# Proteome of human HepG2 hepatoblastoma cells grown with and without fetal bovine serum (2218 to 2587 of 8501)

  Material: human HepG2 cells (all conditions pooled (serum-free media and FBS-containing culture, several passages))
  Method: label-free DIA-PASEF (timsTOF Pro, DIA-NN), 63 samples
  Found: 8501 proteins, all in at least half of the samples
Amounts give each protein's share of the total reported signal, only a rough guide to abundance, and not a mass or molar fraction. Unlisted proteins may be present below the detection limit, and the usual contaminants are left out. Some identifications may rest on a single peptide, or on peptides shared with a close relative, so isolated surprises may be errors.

  F-box only protein 9 (FBXO9)	82 ppm, found in 60 of 63
  Man(5)GlcNAc(2)-PP-dolichol translocation protein RFT1 (RFT1)	82 ppm
  MOB kinase activator 1B (MOB1B)	82 ppm
  Adapter molecule crk (CRK)	82 ppm
  Tyrosine-protein kinase Fer (FER)	82 ppm
  Dipeptidase 1 (DPEP1)	82 ppm
  Translocon-associated protein subunit gamma (SSR3)	82 ppm
  High affinity cationic amino acid transporter 1 (SLC7A1)	82 ppm
  PDZ and LIM domain protein 7 (PDLIM7)	82 ppm
  E3 ubiquitin-protein ligase synoviolin (SYVN1)	82 ppm
  Kinesin-like protein KIF13B (KIF13B)	82 ppm
  Nuclear pore complex protein Nup85 (NUP85)	82 ppm
  26S proteasome non-ATPase regulatory subunit 9 (PSMD9)	82 ppm
  Acetyl-coenzyme A synthetase, cytoplasmic (ACSS2)	82 ppm
  Lysosomal alpha-mannosidase (MAN2B1)	82 ppm
  Protein diaphanous homolog 1 (DIAPH1)	82 ppm
  Ubiquitin conjugation factor E4 A (UBE4A)	82 ppm
  Coiled-coil domain-containing protein 71 (CCDC71)	82 ppm
  Tensin-3 (TNS3)	82 ppm
  Transcriptional regulator ATRX (ATRX)	81 ppm
  Cystathionine gamma-lyase (CTH)	81 ppm
  Protein S100-A11 (S100A11)	81 ppm
  Methylosome subunit pICln (CLNS1A)	81 ppm
  Ribosome biogenesis protein NSA2 homolog (NSA2)	81 ppm
  Guanine nucleotide-binding protein G(I)/G(S)/G(O) subunit gamma-4 (GNG4)	81 ppm
  Serine/threonine-protein phosphatase 6 catalytic subunit (PPP6C)	81 ppm
  Protein Aster-C (GRAMD1C)	81 ppm
  Ceramide synthase 4 (CERS4)	81 ppm
  NADH dehydrogenase [ubiquinone] flavoprotein 3, mitochondrial (NDUFV3)	81 ppm
  Nuclear pore glycoprotein p62 (NUP62)	81 ppm
  Membrane cofactor protein (CD46)	81 ppm
  Serine/threonine-protein phosphatase 4 regulatory subunit 1 (PPP4R1)	81 ppm
  HCLS1-binding protein 3 (HS1BP3)	81 ppm
  Nucleolar complex protein 3 homolog (NOC3L)	81 ppm
  Protein YIPF3 (YIPF3)	81 ppm
  Serine/threonine-protein phosphatase PP1-gamma catalytic subunit (PPP1CC)	81 ppm
  Protein JTB (JTB)	81 ppm
  Large proline-rich protein BAG6 (BAG6)	81 ppm
  Protein kinase C alpha type (PRKCA)	81 ppm
  Selenide, water dikinase 1 (SEPHS1)	81 ppm
  General transcription factor 3C polypeptide 4 (GTF3C4)	80 ppm
  Citron Rho-interacting kinase (CIT)	80 ppm
  Major facilitator superfamily domain-containing protein 10 (MFSD10)	80 ppm
  Integrin-linked kinase-associated serine/threonine phosphatase 2C (ILKAP)	80 ppm
  ATP-dependent RNA helicase SUPV3L1, mitochondrial (SUPV3L1)	80 ppm
  Prolyl endopeptidase (PREP)	80 ppm
  Oxysterol-binding protein-related protein 9 (OSBPL9)	80 ppm
  GPI-anchor transamidase (PIGK)	80 ppm
  Dynamin-1-like protein (DNM1L)	80 ppm
  Ribonucleoprotein PTB-binding 1 (RAVER1)	80 ppm
  Transmembrane 9 superfamily member 1 (TM9SF1)	80 ppm
  Translation initiation factor eIF2B subunit alpha (EIF2B1)	80 ppm
  3-oxoacyl-[acyl-carrier-protein] reductase (CBR4)	80 ppm
  Protein unc-45 homolog A (UNC45A)	80 ppm
  Reactive oxygen species modulator 1 (ROMO1)	80 ppm
  Sorting nexin-9 (SNX9)	80 ppm
  Ribosomal biogenesis protein LAS1L (LAS1L)	80 ppm
  ATP-binding cassette sub-family F member 2 (ABCF2)	80 ppm
  Heme-binding protein 2 (HEBP2)	80 ppm
  Transmembrane protein 126A (TMEM126A)	80 ppm
  CDK5 regulatory subunit-associated protein 3 (CDK5RAP3)	80 ppm
  General transcription factor IIF subunit 1 (GTF2F1)	80 ppm
  Pleiotropic regulator 1 (PLRG1)	80 ppm
  D-2-hydroxyglutarate dehydrogenase, mitochondrial (D2HGDH)	80 ppm
  CCA tRNA nucleotidyltransferase 1, mitochondrial (TRNT1)	80 ppm
  Serine/arginine repetitive matrix protein 1 (SRRM1)	80 ppm
  Guanine nucleotide-binding protein-like 1 (GNL1)	80 ppm
  Ribonucleoside-diphosphate reductase large subunit (RRM1)	80 ppm
  Cullin-4B (CUL4B)	80 ppm
  Golgi SNAP receptor complex member 1 (GOSR1)	80 ppm
  Secretory carrier-associated membrane protein 2 (SCAMP2)	80 ppm
  Annexin A11 (ANXA11)	80 ppm
  Calcium homeostasis endoplasmic reticulum protein (CHERP)	79 ppm
  Structural maintenance of chromosomes flexible hinge domain-containing protein 1 (SMCHD1)	79 ppm
  Arf-GAP domain and FG repeat-containing protein 1 (AGFG1)	79 ppm
  Alpha-1,3-mannosyl-glycoprotein 2-beta-N-acetylglucosaminyltransferase (MGAT1)	79 ppm
  RNA-binding protein with serine-rich domain 1 (RNPS1)	79 ppm
  Mitochondrial import inner membrane translocase subunit Tim17-B (TIMM17B)	79 ppm
  Dehydrogenase/reductase SDR family member 1 (DHRS1)	79 ppm
  Twinfilin-2 (TWF2)	79 ppm
  Ribosomal RNA processing protein 1 homolog B (RRP1B)	79 ppm
  NF-kappa-B-activating protein (NKAP)	79 ppm
  Xaa-Arg dipeptidase (PM20D2)	79 ppm
  E3 ubiquitin-protein ligase TRIM47 (TRIM47)	79 ppm
  Tubulin alpha chain-like 3 (TUBAL3)	79 ppm
  Pumilio homolog 3 (PUM3)	79 ppm
  Presequence protease, mitochondrial (PITRM1)	79 ppm
  Cyclic AMP-responsive element-binding protein 1 (CREB1)	79 ppm
  Etoposide-induced protein 2.4 homolog (EI24)	79 ppm
  Adapter SH3BGRL (SH3BGRL)	79 ppm
  Microtubule-actin cross-linking factor 1, isoforms 1/2/3/4/5 (MACF1)	79 ppm
  Sickle tail protein homolog (KIAA1217)	79 ppm
  Nucleoporin p58/p45 (NUP58)	79 ppm
  Protein cornichon homolog 4 (CNIH4)	78 ppm
  Nucleolar protein 11 (NOL11)	78 ppm
  Poly(rC)-binding protein 3 (PCBP3)	78 ppm
  Cartilage-associated protein (CRTAP)	78 ppm
  Carboxypeptidase Q (CPQ)	78 ppm
  Small integral membrane protein 20 (SMIM20)	78 ppm
  Cytoplasmic FMR1-interacting protein 1 (CYFIP1)	78 ppm
  Myosin-14 (MYH14)	78 ppm
  Sorbin and SH3 domain-containing protein 1 (SORBS1)	78 ppm
  Protein flightless-1 homolog (FLII)	78 ppm
  Protein moonraker (KIAA0753)	78 ppm
  CYFIP-related Rac1 interactor B (CYRIB)	78 ppm
  Phytanoyl-CoA hydroxylase-interacting protein-like (PHYHIPL)	77 ppm
  Clathrin light chain B (CLTB)	77 ppm
  Sigma intracellular receptor 2 (TMEM97)	77 ppm
  Testin (TES)	77 ppm
  Cytosolic purine 5'-nucleotidase (NT5C2)	77 ppm
  Golgi-resident adenosine 3',5'-bisphosphate 3'-phosphatase (BPNT2)	77 ppm
  Interferon-induced, double-stranded RNA-activated protein kinase (EIF2AK2)	77 ppm
  Translationally-controlled tumor protein (TPT1)	77 ppm
  Diphosphoinositol polyphosphate phosphohydrolase 2 (NUDT4)	77 ppm
  Probable cytosolic iron-sulfur protein assembly protein CIAO1 (CIAO1)	77 ppm
  Notchless protein homolog 1 (NLE1)	77 ppm
  V-type proton ATPase subunit d 1 (ATP6V0D1)	77 ppm
  SRSF protein kinase 1 (SRPK1)	77 ppm
  Na(+)/H(+) exchange regulatory cofactor NHE-RF3 (PDZK1)	77 ppm
  Ubiquitin carboxyl-terminal hydrolase 9X (USP9X)	77 ppm
  Interferon regulatory factor 2-binding protein 2 (IRF2BP2)	77 ppm
  Nardilysin (NRDC)	77 ppm
  Superkiller complex protein 3 (SKIC3)	77 ppm
  Small ribosomal subunit protein uS2m (MRPS2)	77 ppm
  Dynein light chain Tctex-type 1 (DYNLT1)	77 ppm
  Putative lipid scramblase CLPTM1 (CLPTM1)	77 ppm
  Dimethyladenosine transferase 2, mitochondrial (TFB2M)	77 ppm
  Very-long-chain (3R)-3-hydroxyacyl-CoA dehydratase 2 (HACD2)	77 ppm
  Iron-sulfur cluster transfer protein NUBPL (NUBPL)	76 ppm
  Stomatin-like protein 3 (STOML3)	76 ppm, found in 61 of 63
  Alpha-N-acetylglucosaminidase (NAGLU)	76 ppm
  BRI3-binding protein (BRI3BP)	76 ppm
  S1 RNA-binding domain-containing protein 1 (SRBD1)	76 ppm
  Transcriptional coactivator YAP1 (YAP1)	76 ppm
  Nucleolar transcription factor 1 (UBTF)	76 ppm
  Kynurenine--oxoglutarate transaminase 3 (KYAT3)	76 ppm
  Alpha-endosulfine (ENSA)	76 ppm
  Chondroitin sulfate synthase 3 (CHSY3)	76 ppm, found in 49 of 63
  Large ribosomal subunit protein mL66 (MRPS18A)	76 ppm
  Glutamine amidotransferase-like class 1 domain-containing protein 3, mitochondrial (GATD3)	76 ppm
  DNA replication complex GINS protein PSF3 (GINS3)	76 ppm
  Cytochrome P450 4F2 (CYP4F2)	76 ppm
  Small ribosomal subunit protein bS18m (MRPS18C)	76 ppm
  General transcription factor 3C polypeptide 2 (GTF3C2)	76 ppm
  V-type proton ATPase subunit C 1 (ATP6V1C1)	76 ppm
  Uracil-DNA glycosylase (UNG)	76 ppm
  Protein FAM3C (FAM3C)	76 ppm
  Negative elongation factor C/D (NELFCD)	76 ppm
  Immunoglobulin-binding protein 1 (IGBP1)	75 ppm
  CD2-associated protein (CD2AP)	75 ppm
  Vesicle transport protein SFT2C (SFT2D3)	75 ppm
  RNA-binding protein 10 (RBM10)	75 ppm
  Omega-amidase NIT2 (NIT2)	75 ppm
  ELMO domain-containing protein 2 (ELMOD2)	75 ppm
  Polyhomeotic-like protein 2 (PHC2)	75 ppm
  Protein OS-9 (OS9)	75 ppm
  Tubulin-folding cofactor B (TBCB)	75 ppm
  UDP-glucuronosyltransferase 2A3 (UGT2A3)	75 ppm
  Mannose-6-phosphate isomerase (MPI)	75 ppm
  AP-3 complex subunit beta-1 (AP3B1)	75 ppm
  Pyruvate kinase PKLR (PKLR)	75 ppm
  E3 ubiquitin-protein ligase BRE1A (RNF20)	75 ppm
  NADH-ubiquinone oxidoreductase chain 4 (MT-ND4)	75 ppm
  Small VCP/p97-interacting protein (SVIP)	75 ppm
  Alpha-1,6-mannosyl-glycoprotein 2-beta-N-acetylglucosaminyltransferase (MGAT2)	75 ppm
  Splicing factor 3B subunit 6 (SF3B6)	75 ppm
  GH3 domain-containing protein (GHDC)	75 ppm
  CXXC motif containing zinc binding protein (CZIB)	75 ppm
  Delta(14)-sterol reductase TM7SF2 (TM7SF2)	75 ppm
  Serine/threonine-protein phosphatase 5 (PPP5C)	75 ppm
  NAD-dependent protein deacylase sirtuin-5, mitochondrial (SIRT5)	74 ppm
  ATP-binding cassette sub-family D member 1 (ABCD1)	74 ppm
  SPRY domain-containing protein 4 (SPRYD4)	74 ppm
  Aladin (AAAS)	74 ppm
  THO complex subunit 6 (THOC6)	74 ppm
  MYND-type zinc finger-containing chromatin reader ZMYND8 (ZMYND8)	74 ppm
  NTF2-related export protein 1 (NXT1)	74 ppm
  Protein YIF1A (YIF1A)	74 ppm
  Cytochrome c oxidase assembly factor 7 (COA7)	74 ppm
  Prostaglandin reductase 1 (PTGR1)	74 ppm
  Exosome complex component RRP4 (EXOSC2)	74 ppm
  Cordon-bleu protein-like 1 (COBLL1)	74 ppm
  Insulin-like growth factor-binding protein 1 (IGFBP1)	74 ppm
  Dehydrogenase/reductase SDR family member 7 (DHRS7)	74 ppm
  Breakpoint cluster region protein (BCR)	74 ppm
  Transmembrane protein 245 (TMEM245)	74 ppm
  Cyclin-dependent kinase 1 (CDK1)	74 ppm
  2-oxoisovalerate dehydrogenase subunit beta, mitochondrial (BCKDHB)	74 ppm
  Zinc transporter 7 (SLC30A7)	74 ppm
  Retinol dehydrogenase 14 (RDH14)	74 ppm
  ORM1-like protein 3 (ORMDL3)	74 ppm
  NAD-dependent malic enzyme, mitochondrial (ME2)	74 ppm
  Ataxin-10 (ATXN10)	73 ppm
  Proteasomal ATPase-associated factor 1 (PAAF1)	73 ppm
  Cullin-1 (CUL1)	73 ppm
  Endoribonuclease LACTB2 (LACTB2)	73 ppm
  Metalloproteinase inhibitor 3 (TIMP3)	73 ppm
  Pre-mRNA-splicing factor 38B (PRPF38B)	73 ppm
  TBC1 domain family member 4 (TBC1D4)	73 ppm
  CTD nuclear envelope phosphatase 1 (CTDNEP1)	73 ppm
  NADH-cytochrome b5 reductase 1 (CYB5R1)	73 ppm
  COP9 signalosome complex subunit 6 (COPS6)	73 ppm
  Cytosolic Fe-S cluster assembly factor NUBP2 (NUBP2)	73 ppm
  Zinc finger protein-like 1 (ZFPL1)	73 ppm
  Pre-mRNA 3'-end-processing factor FIP1 (FIP1L1)	73 ppm
  Peroxisomal acyl-coenzyme A oxidase 2 (ACOX2)	73 ppm
  Epidermal growth factor receptor substrate 15-like 1 (EPS15L1)	73 ppm
  DNA topoisomerase 2-alpha (TOP2A)	73 ppm
  Autophagy-related protein 9A (ATG9A)	73 ppm
  Regucalcin (RGN)	73 ppm
  RNA polymerase I-specific transcription initiation factor RRN3 (RRN3)	72 ppm
  Haloacid dehalogenase-like hydrolase domain-containing protein 3 (HDHD3)	72 ppm
  Mitochondrial Rho GTPase 2 (RHOT2)	72 ppm
  Transgelin (TAGLN)	72 ppm
  Dynamin-like GTPase OPA1, mitochondrial (OPA1)	72 ppm
  Unconventional myosin-XVIIIa (MYO18A)	72 ppm
  Probable ATP-dependent RNA helicase DDX52 (DDX52)	72 ppm
  Chitobiosyldiphosphodolichol beta-mannosyltransferase (ALG1)	72 ppm
  Acyl-coenzyme A synthetase ACSM1, mitochondrial (ACSM1)	72 ppm, found in 59 of 63
  Nuclear pore complex protein Nup107 (NUP107)	72 ppm
  Nectin-2 (NECTIN2)	72 ppm
  SWI/SNF-related matrix-associated actin-dependent regulator of chromatin subfamily A member 5 (SMARCA5)	72 ppm
  Glutathione S-transferase 3, mitochondrial (MGST3)	72 ppm
  Kelch-like protein 14 (KLHL14)	72 ppm
  U4/U6 small nuclear ribonucleoprotein Prp3 (PRPF3)	72 ppm
  Protein SCO2 homolog, mitochondrial (SCO2)	72 ppm
  Pseudouridylate synthase 1 homolog (PUS1)	72 ppm
  U3 small nucleolar ribonucleoprotein protein MPP10 (MPHOSPH10)	71 ppm
  Charged multivesicular body protein 4b (CHMP4B)	71 ppm
  Adenomatous polyposis coli protein 2 (APC2)	71 ppm, found in 60 of 63
  Parafibromin (CDC73)	71 ppm
  Zinc finger Ran-binding domain-containing protein 2 (ZRANB2)	71 ppm
  Protein PRRC2A (PRRC2A)	71 ppm
  E3 ubiquitin-protein ligase RNF149 (RNF149)	71 ppm
  Deoxyribose-phosphate aldolase (DERA)	71 ppm
  Sarcosine dehydrogenase, mitochondrial (SARDH)	71 ppm
  STAM-binding protein (STAMBP)	71 ppm
  Crooked neck-like protein 1 (CRNKL1)	71 ppm
  S-phase kinase-associated protein 1 (SKP1)	71 ppm
  Sodium- and chloride-dependent GABA transporter 3 (SLC6A11)	71 ppm
  Serine/threonine-protein kinase 26 (STK26)	71 ppm
  Probable arginine--tRNA ligase, mitochondrial (RARS2)	71 ppm
  UBX domain-containing protein 4 (UBXN4)	71 ppm
  Alanine--tRNA ligase, mitochondrial (AARS2)	71 ppm
  ATP-dependent RNA helicase DDX50 (DDX50)	71 ppm
  5-formyltetrahydrofolate cyclo-ligase (MTHFS)	71 ppm
  Mitochondrial fission factor (MFF)	71 ppm
  Magnesium-dependent phosphatase 1 (MDP1)	71 ppm
  UDP-N-acetylhexosamine pyrophosphorylase (UAP1)	71 ppm
  Replication factor C subunit 1 (RFC1)	70 ppm
  RNA helicase aquarius (AQR)	70 ppm
  Hydroxymethylglutaryl-CoA lyase, mitochondrial (HMGCL)	70 ppm
  Mitochondrial import inner membrane translocase subunit Tim23 (TIMM23)	70 ppm
  Zinc finger CCCH domain-containing protein 14 (ZC3H14)	70 ppm
  Methionine--tRNA ligase, mitochondrial (MARS2)	70 ppm
  Plakophilin-3 (PKP3)	70 ppm
  ATP synthase subunit s, mitochondrial (DMAC2L)	70 ppm
  Heat shock 70 kDa protein 14 (HSPA14)	70 ppm
  E3 ubiquitin-protein ligase TRIM33 (TRIM33)	70 ppm
  Reticulocalbin-2 (RCN2)	70 ppm
  Protein tyrosine phosphatase type IVA 1 (PTP4A1)	70 ppm
  E3 ubiquitin-protein ligase RNF114 (RNF114)	70 ppm
  Small EDRK-rich factor 2 (SERF2)	70 ppm
  H(+)/Cl(-) exchange transporter 6 (CLCN6)	70 ppm
  Dolichyl pyrophosphate Glc1Man9GlcNAc2 alpha-1,3-glucosyltransferase (ALG8)	70 ppm
  KH domain-containing, RNA-binding, signal transduction-associated protein 3 (KHDRBS3)	70 ppm
  Formin-binding protein 4 (FNBP4)	70 ppm
  Rab-like protein 6 (RABL6)	70 ppm
  tRNA N6-adenosine threonylcarbamoyltransferase (OSGEP)	70 ppm
  Mitochondrial ornithine transporter 1 (SLC25A15)	70 ppm
  GDP-Man:Man(3)GlcNAc(2)-PP-Dol alpha-1,2-mannosyltransferase (ALG11)	70 ppm
  Zinc finger CCHC domain-containing protein 8 (ZCCHC8)	70 ppm
  Coiled-coil domain-containing protein 93 (CCDC93)	70 ppm
  Testis-expressed protein 264 (TEX264)	69 ppm
  Protein-glutamine gamma-glutamyltransferase 2 (TGM2)	69 ppm
  Rab3 GTPase-activating protein non-catalytic subunit (RAB3GAP2)	69 ppm
  Pre-mRNA-splicing factor CWC22 homolog (CWC22)	69 ppm
  Large ribosomal subunit protein eL37 (RPL37)	69 ppm
  RNA-binding protein FXR2 (FXR2)	69 ppm
  Exosome complex exonuclease RRP44 (DIS3)	69 ppm
  Translation initiation factor eIF2B subunit epsilon (EIF2B5)	69 ppm
  Golgin subfamily A member 2 (GOLGA2)	69 ppm
  Phospholipid phosphatase 3 (PLPP3)	69 ppm
  Nucleoporin NUP35 (NUP35)	69 ppm
  Serine/threonine-protein kinase OSR1 (OXSR1)	69 ppm
  ATP-binding cassette sub-family F member 3 (ABCF3)	69 ppm
  GRB10-interacting GYF protein 2 (GIGYF2)	69 ppm
  Telomerase RNA component interacting RNase (TRIR)	69 ppm
  Queuosine 5'-phosphate N-glycosylase/hydrolase (QNG1)	69 ppm
  Xaa-Pro aminopeptidase 1 (XPNPEP1)	69 ppm
  Metaxin-2 (MTX2)	69 ppm
  Probable ATP-dependent RNA helicase DDX28 (DDX28)	69 ppm
  Peptidyl-prolyl cis-trans isomerase NIMA-interacting 4 (PIN4)	69 ppm
  Conserved oligomeric Golgi complex subunit 1 (COG1)	69 ppm
  Ubiquitin-like protein ISG15 (ISG15)	69 ppm
  Transgelin-2 (TAGLN2)	68 ppm
  Exportin-7 (XPO7)	68 ppm
  Serine/threonine-protein kinase VRK1 (VRK1)	68 ppm
  Transportin-3 (TNPO3)	68 ppm
  Jupiter microtubule associated homolog 1 (JPT1)	68 ppm
  Antigen peptide transporter 1 (TAP1)	68 ppm
  3-phosphoinositide-dependent protein kinase 1 (PDPK1)	68 ppm
  Queuine tRNA-ribosyltransferase accessory subunit 2 (QTRT2)	68 ppm
  Fructose-bisphosphate aldolase C (ALDOC)	68 ppm
  SWI/SNF-related matrix-associated actin-dependent regulator of chromatin subfamily B member 1 (SMARCB1)	68 ppm
  LYR motif-containing protein 4 (LYRM4)	68 ppm
  Golgin subfamily A member 3 (GOLGA3)	68 ppm
  Dual specificity mitogen-activated protein kinase kinase 1 (MAP2K1)	68 ppm
  Nuclear ubiquitous casein and cyclin-dependent kinase substrate 1 (NUCKS1)	68 ppm
  IgG receptor FcRn large subunit p51 (FCGRT)	68 ppm
  Glycogen debranching enzyme (AGL)	68 ppm
  Solute carrier family 12 member 4 (SLC12A4)	68 ppm
  Catenin alpha-1 (CTNNA1)	68 ppm
  ADP-ribosylation factor-like protein 2-binding protein (ARL2BP)	68 ppm
  Gephyrin (GPHN)	68 ppm
  Inosine triphosphate pyrophosphatase (ITPA)	68 ppm
  Large ribosomal subunit protein uL2m (MRPL2)	68 ppm
  WD repeat-containing protein 11 (WDR11)	68 ppm
  Long-chain fatty acid transport protein 2 (SLC27A2)	68 ppm
  E3 ubiquitin-protein ligase TRIM71 (TRIM71)	68 ppm
  FAD-dependent oxidoreductase domain-containing protein 1 (FOXRED1)	68 ppm
  Dephospho-CoA kinase domain-containing protein (DCAKD)	68 ppm
  Protein BUD31 homolog (BUD31)	68 ppm
  Drebrin (DBN1)	68 ppm
  WD repeat-containing protein 46 (WDR46)	68 ppm
  Ankyrin repeat and SOCS box protein 6 (ASB6)	68 ppm, found in 61 of 63
  1-acyl-sn-glycerol-3-phosphate acyltransferase epsilon (AGPAT5)	68 ppm
  Bifunctional UDP-N-acetylglucosamine 2-epimerase/N-acetylmannosamine kinase (GNE)	68 ppm
  Xaa-Pro dipeptidase (PEPD)	67 ppm
  RNA-binding protein 7 (RBM7)	67 ppm
  Chromatin accessibility complex protein 1 (CHRAC1)	67 ppm
  BRISC and BRCA1-A complex member 2 (BABAM2)	67 ppm
  Reticulon-3 (RTN3)	67 ppm
  ADP-ribosylation factor-binding protein GGA2 (GGA2)	67 ppm
  Mitogen-activated protein kinase 14 (MAPK14)	67 ppm
  Ribonuclease P protein subunit p25-like protein (RPP25L)	67 ppm
  UDP-glucuronosyltransferase 2B7 (UGT2B7)	67 ppm
  Complex I assembly factor ACAD9, mitochondrial (ACAD9)	67 ppm
  Histone acetyltransferase p300 (EP300)	67 ppm
  Ectonucleotide pyrophosphatase/phosphodiesterase family member 3 (ENPP3)	67 ppm
  Vasorin (VASN)	67 ppm
  Lysine-specific demethylase 2A (KDM2A)	67 ppm
  Isocitrate dehydrogenase [NAD] subunit gamma, mitochondrial (IDH3G)	67 ppm
  Tyrosine-protein phosphatase non-receptor type 11 (PTPN11)	67 ppm
  Beta-arrestin-1 (ARRB1)	67 ppm
  Aromatic-L-amino-acid decarboxylase (DDC)	67 ppm
  Coatomer subunit epsilon (COPE)	67 ppm
  Probable ATP-dependent RNA helicase DDX10 (DDX10)	67 ppm
  Protein NOXP20 (FAM114A1)	67 ppm
  Lipoma-preferred partner (LPP)	67 ppm
  Mitochondrial thiamine pyrophosphate carrier (SLC25A19)	67 ppm
  Coilin (COIL)	66 ppm
  Testis-expressed protein 10 (TEX10)	66 ppm
  Nurim (NRM)	66 ppm
  Melanoma inhibitory activity protein 2 (MIA2)	66 ppm
  Large ribosomal subunit protein bL35m (MRPL35)	66 ppm
  Small ribosomal subunit protein eS4, Y isoform 2 (RPS4Y2)	66 ppm
  ATP-dependent DNA helicase Q5 (RECQL5)	66 ppm
  Cyclin-dependent kinase 2 (CDK2)	66 ppm
  U3 small nucleolar RNA-associated protein 15 homolog (UTP15)	66 ppm
  Proteasome assembly chaperone 1 (PSMG1)	66 ppm
  Negative elongation factor B (NELFB)	66 ppm
  V-type proton ATPase subunit S1 (ATP6AP1)	66 ppm
  Protein FAM98A (FAM98A)	66 ppm
  SR-related and CTD-associated factor 4 (SCAF4)	66 ppm
  pre-mRNA 3' end processing protein WDR33 (WDR33)	66 ppm
  Large ribosomal subunit protein bL28m (MRPL28)	66 ppm
  Casein kinase II subunit alpha' (CSNK2A2)	66 ppm
  Replication factor C subunit 3 (RFC3)	66 ppm
  Actin, gamma-enteric smooth muscle (ACTG2)	66 ppm